Saccharomyces cerevisiae HMG2 – 3-hydroxy-3-methylglutaryl-coenzyme A reductase 2

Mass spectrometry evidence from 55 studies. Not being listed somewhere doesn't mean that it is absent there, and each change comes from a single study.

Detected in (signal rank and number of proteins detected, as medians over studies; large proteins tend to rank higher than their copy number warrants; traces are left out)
• meiotic cells — #930 of 2600 (1 study)
• cultured cells — #1900 of 3700 (44 studies, middle half 1400 to 2100)

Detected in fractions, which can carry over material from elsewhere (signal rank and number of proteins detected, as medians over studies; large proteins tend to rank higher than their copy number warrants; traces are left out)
• cultured cells, ER membranes, Elo3 immunoisolation — #170 of 2100 (1 study)
• cultured cells, ER membranes, Rtn1 immunoisolation — #330 of 1600 (1 study)
• cultured cells, vacuolar membrane — #430 of 2600 (1 study)
• cultured cells, vacuoles — #300 of 1200 (2 studies, 280 to 320)
• cultured cells, carbonate-washed membranes — #470 of 2900 (1 study)
• cultured cells, nucleus — #690 of 3400 (1 study)
• cultured cells, 6,000 g pellet — #810 of 4000 (1 study)
• cultured cells, insoluble fraction — #800 of 3300 (1 study)
• cultured cells, mitochondria — #930 of 3500 (2 studies, 810 to 1000)

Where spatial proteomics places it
• endoplasmic reticulum — yeast cells

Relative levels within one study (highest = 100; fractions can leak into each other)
• fractions of cultured cells: ER membranes, Rtn1 immunoisolation 100, carbonate-washed membranes 44, crude membranes 17, whole 8
• fractions of cultured cells: 30 kDa filter retentate 100, 50 kDa filter retentate 53, 100 kDa filter retentate 38
• fractions of cultured cells: 6,000 g pellet 100, 3,000 g pellet 58, 1,000 g pellet 40, 12,000 g pellet 29, down to cytosol 6

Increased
• tunicamycin (4 h) vs untreated, in wild-type Saccharomyces cerevisiae cells grown in SCD medium: 1.8× (n=4)

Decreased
• two-compartment scale-down system with glucose gradients vs single well-mixed chemostat, in glucose-limited chemostat cultures of Saccharomyces cerevisiae CEN.PK113-7D: 2.6× (n=18)

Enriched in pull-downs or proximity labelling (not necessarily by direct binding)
• Atg11-3GFP pull-down vs GFP alone, in anti-GFP pull-downs from phosphate-starved (8 h) Saccharomyces cerevisiae cells: quantified only in Atg11-GFP (n=4)

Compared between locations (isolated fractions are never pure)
• Elo3-isolated ER membranes vs whole cell lysate, in Saccharomyces cerevisiae cells expressing Elo3 bait grown in SCD complete medium: 21× higher (n=3)
• Rtn1-isolated ER membranes vs whole cell lysate, in Saccharomyces cerevisiae cells expressing Rtn1 bait grown in SCD complete medium: 12× higher (n=3)

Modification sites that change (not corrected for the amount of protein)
• S556 phosphorylation (P12684): nitrogen starvation vs exponential growth, wild type, in Saccharomyces cerevisiae wild-type cells grown in synthetic dextrose complete medium: 1.9× higher (n=6)
• T565 phosphorylation (P12684): 8 days of starvation vs exponential growth, both untreated, in Saccharomyces cerevisiae cells grown in SD medium: quantified only in day 8 untreated (n=3)